**Sperm microtubule associated protein 2 (SPMAP2) in Homo sapiens**

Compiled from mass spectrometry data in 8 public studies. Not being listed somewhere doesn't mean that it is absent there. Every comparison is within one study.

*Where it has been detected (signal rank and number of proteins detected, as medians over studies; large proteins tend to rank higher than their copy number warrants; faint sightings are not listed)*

sperm  #1200 of 3200 (6 studies, 640 to 1900)

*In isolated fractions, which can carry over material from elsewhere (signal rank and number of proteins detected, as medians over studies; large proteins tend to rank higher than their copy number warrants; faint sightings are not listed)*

angular gyrus, sarkosyl-insoluble fraction  #1100 of 4000 (1 study)

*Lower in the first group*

human MCF7 breast cancer cells; tamoxifen-resistant (TAMR) vs parental, both serum-starved and unstimulated: 2.1x (n=3)